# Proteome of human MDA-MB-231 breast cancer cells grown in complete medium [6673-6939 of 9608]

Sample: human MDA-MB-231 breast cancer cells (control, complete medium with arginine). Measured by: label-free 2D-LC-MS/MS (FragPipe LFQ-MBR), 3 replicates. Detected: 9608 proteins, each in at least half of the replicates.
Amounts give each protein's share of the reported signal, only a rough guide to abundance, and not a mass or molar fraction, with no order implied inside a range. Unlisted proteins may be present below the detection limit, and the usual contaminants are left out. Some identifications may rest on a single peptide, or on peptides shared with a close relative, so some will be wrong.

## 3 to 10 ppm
* ACSS1 [Q9NUB1]
* ARHGEF4 [Q9NR80]
* ARRB2 [P32121]
* AVEN [Q9NQS1]
* BORCS7 [Q96B45]
* CABIN1 [Q9Y6J0]
* CCNT2 [O60583]
* CLIP4 [Q8N3C7]
* COL12A1 [Q99715]
* COL6A2 [P12110]
* COL9A2 [Q14055]
* COPRS [Q9NQ92]
* CTDNEP1 [O95476]
* DDX60L [Q5H9U9]
* DPY19L4 [Q7Z388]
* ENST00000264122.4
* ENST00000377288.3
* ENST00000388854.3
* GPR108 [Q9NPR9]
* GTF2A1 [P52655]
* HACE1 [Q8IYU2]
* IFT140 [Q96RY7]
* IQGAP2 [Q13576]
* KIF18A [Q8NI77]
* LPGAT1 [Q92604]
* NKAPD1 [Q6ZUT1]
* PDE8A [O60658]
* PDP2 [Q9P2J9]
* PLXND1 [Q9Y4D7]
* PNMA2 [Q9UL42]
* PTGS1 [P23219]
* RAPGEF1 [Q13905]
* RNF146 [Q9NTX7]
* RPS6KA5 [O75582]
* RUBCN [Q92622]
* STRADA [Q7RTN6]
* TRMT10A [Q8TBZ6]
* TRMT2B [Q96GJ1]
* WASF3 [Q9UPY6]
* WDR83OS [Q9Y284]
* WDTC1 [Q8N5D0]

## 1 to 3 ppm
* ABCC3 – ATP-binding cassette sub-family C member 3 [O15438]
* ABHD15 – Protein ABHD15 [Q6UXT9]
* ABTB1 – Ankyrin repeat and BTB/POZ domain-containing protein 1 [Q969K4]
* ACAD10 – Acyl-CoA dehydrogenase family member 10 [Q6JQN1]
* ACD – Adrenocortical dysplasia protein homolog [Q96AP0]
* ADIPOR2 – Adiponectin receptor protein 2 [Q86V24]
* ADNP2 – Activity-dependent neuroprotector homeobox protein 2 [Q6IQ32]
* AFF1 – AF4/FMR2 family member 1 [P51825]
* AHDC1 – Transcription factor Gibbin [Q5TGY3]
* ALKBH8 – tRNA (carboxymethyluridine(34)-5-O)-methyltransferase ALKBH8 [Q96BT7]
* ANKRD27 – Ankyrin repeat domain-containing protein 27 [Q96NW4]
* ANKS6 – Ankyrin repeat and SAM domain-containing protein 6 [Q68DC2]
* ARID4A – AT-rich interactive domain-containing protein 4A [P29374]
* ARSB – Arylsulfatase B [P15848]
* ASAP3 – Arf-GAP with SH3 domain, ANK repeat and PH domain-containing protein 3 [Q8TDY4]
* ATAD5 – ATPase family AAA domain-containing protein 5 [Q96QE3]
* ATN1 – Atrophin-1 [P54259]
* ATRAID – All-trans retinoic acid-induced differentiation factor [Q6UW56]
* AUH – Methylglutaconyl-CoA hydratase, mitochondrial [Q13825]
* B3GALNT2 – UDP-GalNAc:beta-1,3-N-acetylgalactosaminyltransferase 2 [Q8NCR0]
* B3GALT6 – Beta-1,3-galactosyltransferase 6 [Q96L58]
* B3GLCT – Beta-1,3-glucosyltransferase [Q6Y288]
* BLM – RecQ-like DNA helicase BLM [P54132]
* BRAF – Serine/threonine-protein kinase B-raf [P15056]
* BRWD1 – Bromodomain and WD repeat-containing protein 1 [Q9NSI6]
* C15orf39 – Uncharacterized protein C15orf39 [Q6ZRI6]
* C1GALT1 – Glycoprotein-N-acetylgalactosamine 3-beta-galactosyltransferase 1 [Q9NS00]
* C7orf25 – UPF0415 protein C7orf25 [Q9BPX7]
* CADM4 – Cell adhesion molecule 4 [Q8NFZ8]
* CAMKMT – Calmodulin-lysine N-methyltransferase [Q7Z624]
* CCDC102A – Coiled-coil domain-containing protein 102A [Q96A19]
* CCDC85B – Coiled-coil domain-containing protein 85B [Q15834]
* CDKN2C – Cyclin-dependent kinase 4 inhibitor C [P42773]
* CEP192 – Centrosomal protein of 192 kDa [Q8TEP8]
* CEP63 – Centrosomal protein of 63 kDa [Q96MT8]
* CEP76 – Centrosomal protein of 76 kDa [Q8TAP6]
* CHD6 – Chromodomain-helicase-DNA-binding protein 6 [Q8TD26]
* CMPK2 – UMP-CMP kinase 2, mitochondrial [Q5EBM0]
* CNOT6 – CCR4-NOT transcription complex subunit 6 [Q9ULM6]
* COLGALT2 – Procollagen galactosyltransferase 2 [Q8IYK4]
* COQ3 – Ubiquinone biosynthesis O-methyltransferase, mitochondrial [Q9NZJ6]
* COQ8B – Atypical kinase COQ8B, mitochondrial [Q96D53]
* CREB5 – Cyclic AMP-responsive element-binding protein 5 [Q02930]
* CUEDC1 – CUE domain-containing protein 1 [Q9NWM3]
* CUL9 – Cullin-9 [Q8IWT3]
* CYP4V2 – Cytochrome P450 4V2 [Q6ZWL3]
* DENND5A – DENN domain-containing protein 5A [Q6IQ26]
* DPYSL3 – Dihydropyrimidinase-related protein 3 [Q14195]
* DSTYK – Dual serine/threonine and tyrosine protein kinase [Q6XUX3]
* DUSP11 – RNA/RNP complex-1-interacting phosphatase [O75319]
* DXO – Decapping and exoribonuclease protein [O77932]
* DYNC2I1 – Cytoplasmic dynein 2 intermediate chain 1 [Q8WVS4]
* E2F3 – Transcription factor E2F3 [O00716]
* ELK1 – ETS domain-containing protein Elk-1 [P19419]
* ENST00000196548.5
* ENST00000215739.8
* ENST00000237364.5
* ENST00000256935.8
* ENST00000304400.7
* ENST00000304718.4
* ENST00000307569.8
* ENST00000354674.4
* ENST00000355560.4
* ENST00000366759.4
* ENST00000368989.2
* ENST00000371945.4
* ENST00000373501.2
* ENST00000373946.3
* ENST00000376360.1
* ENST00000376501.5
* ENST00000377449.1
* ENST00000381879.4
* ENST00000399180.2
* ENST00000399795.3
* ENST00000449934.2
* ENST00000527979.1
* ENST00000537103.1
* ENST00000542077.1
* ENST00000609106.1
* ESS2 – Splicing factor ESS-2 homolog [Q96DF8]
* ETV6 – Transcription factor ETV6 [P41212]
* EYA3 – Protein phosphatase EYA3 [Q99504]
* F13A1 – Coagulation factor XIII A chain [P00488]
* FAM171A1 – Protein FAM171A1 [Q5VUB5]
* FAM76A – Protein FAM76A [Q8TAV0]
* FANCD2 – Fanconi anemia group D2 protein [Q9BXW9]
* FANCE – Fanconi anemia group E protein [Q9HB96]
* FANCG – Fanconi anemia group G protein [O15287]
* FBXO11 – F-box only protein 11 [Q86XK2]
* FLVCR1 – Choline/ethanolamine transporter FLVCR1 [Q9Y5Y0]
* FNIP1 – Folliculin-interacting protein 1 [Q8TF40]
* FUCA2 – Plasma alpha-L-fucosidase [Q9BTY2]
* GATA6 – Transcription factor GATA-6 [Q92908]
* GGACT – Gamma-glutamylaminecyclotransferase [Q9BVM4]
* GLCE – D-glucuronyl C5-epimerase [O94923]
* GNG11 – Guanine nucleotide-binding protein G(I)/G(S)/G(O) subunit gamma-11 [P61952]
* GON4L – GON-4-like protein [Q3T8J9]
* GPRASP2 – G-protein coupled receptor-associated sorting protein 2 [Q96D09]
* GPRIN1 – G protein-regulated inducer of neurite outgrowth 1 [Q7Z2K8]
* GRK6 – G protein-coupled receptor kinase 6 [P43250]
* GSE1 – Genetic suppressor element 1 [Q14687]
* HAGHL – Hydroxyacylglutathione hydrolase-like protein [Q6PII5]
* HELB – DNA helicase B [Q8NG08]
* HERC1 – Probable E3 ubiquitin-protein ligase HERC1 [Q15751]
* HJURP – Holliday junction recognition protein [Q8NCD3]
* HMG20B – SWI/SNF-related matrix-associated actin-dependent regulator of chromatin subfamily E member 1-related [Q9P0W2]
* IFT56 – Intraflagellar transport protein 56 [A0AVF1]
* IGF1R – Insulin-like growth factor 1 receptor [P08069]
* IQCB1 – IQ calmodulin-binding motif-containing protein 1 [Q15051]
* KAT2A – Histone acetyltransferase KAT2A [Q92830]
* KAT6A – Histone acetyltransferase KAT6A [Q92794]
* KAZN – Kazrin [Q674X7]
* KCTD1 – BTB/POZ domain-containing protein KCTD1 [Q719H9]
* KCTD18 – BTB/POZ domain-containing protein KCTD18 [Q6PI47]
* KDM3A – Lysine-specific demethylase 3A [Q9Y4C1]
* KIF18B – Kinesin-like protein KIF18B [Q86Y91]
* KSR1 – Kinase suppressor of Ras 1 [Q8IVT5]
* LACC1 – Purine nucleoside phosphorylase LACC1 [Q8IV20]
* LIPE – Hormone-sensitive lipase [Q05469]
* LRIF1 – Ligand-dependent nuclear receptor-interacting factor 1 [Q5T3J3]
* LRRC42 – Leucine-rich repeat-containing protein 42 [Q9Y546]
* LY75 – Lymphocyte antigen 75 [O60449]
* MAD2L2 – Mitotic spindle assembly checkpoint protein MAD2B [Q9UI95]
* MAN2B2 – Epididymis-specific alpha-mannosidase [Q9Y2E5]
* MAP2K5 – Dual specificity mitogen-activated protein kinase kinase 5 [Q13163]
* MAPK6 – Mitogen-activated protein kinase 6 [Q16659]
* MAPK7 – Mitogen-activated protein kinase 7 [Q13164]
* MAPK8IP3 – C-Jun-amino-terminal kinase-interacting protein 3 [Q9UPT6]
* MBD3L5 – Methyl-CpG-binding domain protein 3-like 5 [A6NJ08]
* MBOAT2 – Membrane-bound glycerophospholipid O-acyltransferase 2 [Q6ZWT7]
* MED7 – Mediator of RNA polymerase II transcription subunit 7 [O43513]
* MFSD6 – Major facilitator superfamily domain-containing protein 6 [Q6ZSS7]
* MGRN1 – E3 ubiquitin-protein ligase MGRN1 [O60291]
* MICALL2 – MICAL-like protein 2 [Q8IY33]
* MIS18BP1 – Mis18-binding protein 1 [Q6P0N0]
* MLLT10 – Protein AF-10 [P55197]
* MLXIP – MLX-interacting protein [Q9HAP2]
* MRM2 – rRNA methyltransferase 2, mitochondrial [Q9UI43]
* MTFMT – Methionyl-tRNA formyltransferase, mitochondrial [Q96DP5]
* MTMR3 – Phosphatidylinositol-3,5-bisphosphate 3-phosphatase MTMR3 [Q13615]
* MTRFR – Mitochondrial translation release factor in rescue [Q9H3J6]
* MXRA8 – Matrix remodeling-associated protein 8 [Q9BRK3]
* NAA80 – N-alpha-acetyltransferase 80 [Q93015]
* NCOA2 – Nuclear receptor coactivator 2 [Q15596]
* NDFIP2 – NEDD4 family-interacting protein 2 [Q9NV92]
* NEK4 – Serine/threonine-protein kinase Nek4 [P51957]
* NFIX – Nuclear factor 1 X-type [Q14938]
* NUDT6 – Nucleoside diphosphate-linked moiety X motif 6 [P53370]
* OBSL1 – Obscurin-like protein 1 [O75147]
* OGFOD2 – 2-oxoglutarate and iron-dependent oxygenase domain-containing protein 2 [Q6N063]
* PANX1 – Pannexin-1 [Q96RD7]
* PCMTD1 – Protein-L-isoaspartate O-methyltransferase domain-containing protein 1 [Q96MG8]
* PCTP – Phosphatidylcholine transfer protein [Q9UKL6]
* PDSS2 – All trans-polyprenyl-diphosphate synthase PDSS2 [Q86YH6]
* PEX2 – Peroxisome biogenesis factor 2 [P28328]
* PHC3 – Polyhomeotic-like protein 3 [Q8NDX5]
* PNPLA4 – Patatin-like phospholipase domain-containing protein 4 [P41247]
* POLR2I – DNA-directed RNA polymerase II subunit RPB9 [P36954]
* PPFIBP2 – Liprin-beta-2 [Q8ND30]
* PPP2R5B – Serine/threonine-protein phosphatase 2A 56 kDa regulatory subunit beta isoform [Q15173]
* PRR14 – Proline-rich protein 14 [Q9BWN1]
* PUS10 – tRNA pseudouridine synthase Pus10 [Q3MIT2]
* PYROXD2 – Pyridine nucleotide-disulfide oxidoreductase domain-containing protein 2 [Q8N2H3]
* R3HDM1
* RAB38 – Ras-related protein Rab-38 [P57729]
* RAD51C – DNA repair protein RAD51 homolog 3 [O43502]
* RCHY1 – RING finger and CHY zinc finger domain-containing protein 1 [Q96PM5]
* RNASEL – 2-5A-dependent ribonuclease [Q05823]
* RNFT2 – E3 ubiquitin-protein ligase RNFT2 [Q96EX2]
* SELENOT – Thioredoxin reductase-like selenoprotein T [P62341]
* SENP5 – Sentrin-specific protease 5 [Q96HI0]
* SENP7 – Sentrin-specific protease 7 [Q9BQF6]
* SERPINE2 – Glia-derived nexin [P07093]
* SHROOM1 – Protein Shroom1 [Q2M3G4]
* SHROOM2 – Protein Shroom2 [Q13796]
* SIAH1 – E3 ubiquitin-protein ligase SIAH1 [Q8IUQ4]
* SIK3 – Serine/threonine-protein kinase SIK3 [Q9Y2K2]
* SINHCAF – SIN3-HDAC complex-associated factor [Q9NP50]
* SLC35A2 – UDP-galactose translocator [P78381]
* SLC4A2 – Anion exchange protein 2 [P04920]
* SMPD1 – Sphingomyelin phosphodiesterase [P17405]
* SMPD2 – Sphingomyelin phosphodiesterase 2 [O60906]
* SNRK – SNF-related serine/threonine-protein kinase [Q9NRH2]
* SNX11 – Sorting nexin-11 [Q9Y5W9]
* SORBS2 – Sorbin and SH3 domain-containing protein 2 [O94875]
* SS18 – Protein SSXT [Q15532]
* STK11 – Serine/threonine-protein kinase STK11 [Q15831]
* SUCO – SUN domain-containing ossification factor [Q9UBS9]
* SUOX – Sulfite oxidase, mitochondrial [P51687]
* TAF1A – TATA box-binding protein-associated factor RNA polymerase I subunit A [Q15573]
* TAF5L – TAF5-like RNA polymerase II p300/CBP-associated factor-associated factor 65 kDa subunit 5L [O75529]
* TASOR2 – Protein TASOR 2 [Q5VWN6]
* TBC1D20 – TBC1 domain family member 20 [Q96BZ9]
* TBC1D22B – TBC1 domain family member 22B [Q9NU19]
* TBCK – TBC domain-containing protein kinase-like protein [Q8TEA7]
* TET2 – Methylcytosine dioxygenase TET2 [Q6N021]
* TFAP2C – Transcription factor AP-2 gamma [Q92754]
* TGIF1 – Homeobox protein TGIF1 [Q15583]
* THEMIS2 – Protein THEMIS2 [Q5TEJ8]
* TMC6 – Transmembrane channel-like protein 6 [Q7Z403]
* TMEM243 – Transmembrane protein 243 [Q9BU79]
* TMEM35B – Transmembrane protein 35B [Q8NCS4]
* TNFRSF1A – Tumor necrosis factor receptor superfamily member 1A [P19438]
* TOP1MT – DNA topoisomerase I, mitochondrial [Q969P6]
* TRDMT1 – tRNA (cytosine(38)-C(5))-methyltransferase [O14717]
* TRERF1 – Transcriptional-regulating factor 1 [Q96PN7]
* TRIM2 – Tripartite motif-containing protein 2 [Q9C040]
* TRIM68 – E3 ubiquitin-protein ligase TRIM68 [Q6AZZ1]
* TRNAU1AP – tRNA selenocysteine 1-associated protein 1 [Q9NX07]
* TSPAN3 – Tetraspanin-3 [O60637]
* TSR3 – 18S rRNA aminocarboxypropyltransferase [Q9UJK0]
* UBE2B – Ubiquitin-conjugating enzyme E2 B [P63146]
* ULBP3 – UL16-binding protein 3 [Q9BZM4]
* URGCP – Up-regulator of cell proliferation [Q8TCY9]
* UVSSA – UV-stimulated scaffold protein A [Q2YD98]
* UXT – Protein UXT [Q9UBK9]
* VPS13B – Intermembrane lipid transfer protein VPS13B [Q7Z7G8]
* VSIG10 – V-set and immunoglobulin domain-containing protein 10 [Q8N0Z9]
* WNK3 – Serine/threonine-protein kinase WNK3 [Q9BYP7]
* WRN – Bifunctional 3'-5' exonuclease/ATP-dependent helicase WRN [Q14191]
* XIRP2 – Xin actin-binding repeat-containing protein 2 [A4UGR9]
* YEATS2 – YEATS domain-containing protein 2 [Q9ULM3]
* YIPF1 – Protein YIPF1 [Q9Y548]
* ZBTB4 – Zinc finger and BTB domain-containing protein 4 [Q9P1Z0]
* ZNF106 – Zinc finger protein 106 [Q9H2Y7]
* ZNF740 – Zinc finger protein 740 [Q8NDX6]